## Proteins secreted by Foxn1-overexpressing versus GFP-control mouse keratinocytes co-cultured with dermal fibroblasts under hypoxia

Foxn1 is a forkhead transcription factor that takes part in keratinocyte differentiation and skin repair. Conditioned medium was collected from keratinocytes transduced with a Foxn1 or a GFP control adenovirus and co-cultured with dermal fibroblasts for 24 hours under low oxygen.

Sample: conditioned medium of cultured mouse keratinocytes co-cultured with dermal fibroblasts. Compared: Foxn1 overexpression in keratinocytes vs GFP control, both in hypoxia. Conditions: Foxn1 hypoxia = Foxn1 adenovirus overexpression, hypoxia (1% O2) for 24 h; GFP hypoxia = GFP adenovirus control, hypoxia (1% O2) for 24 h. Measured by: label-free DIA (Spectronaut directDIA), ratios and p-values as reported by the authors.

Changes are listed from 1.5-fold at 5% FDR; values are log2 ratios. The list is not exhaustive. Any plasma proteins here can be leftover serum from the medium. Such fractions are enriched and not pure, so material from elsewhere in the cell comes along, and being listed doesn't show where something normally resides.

Of 1778 proteins compared, 2 were higher and 7 lower in “Foxn1 hypoxia” than in “GFP hypoxia”.

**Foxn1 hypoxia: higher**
gene,accession,log2_ratio
Nrcam,Q810U4,+7.0
Ntn1,O09118,+2.2

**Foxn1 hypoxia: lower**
symbol,accession,log2_ratio
Ccn2,P29268,-1.8
Krt80,Q0VBK2,-1.5
Prkcd,P28867,-1.5
Gba1,P17439,-1.2
Ctsl,P06797,-0.9
Fgfbp1,O70514,-0.8
Adgrl2,Q8JZZ7,-0.7

A handful of proteins pass the significance test. CCN2 is lower, together with the lysosomal proteins cathepsin L and glucosylceramidase, while neuronal cell adhesion molecule and netrin-1 are higher. Fibroblast secretions share the medium, so not every protein can be assigned to the keratinocytes.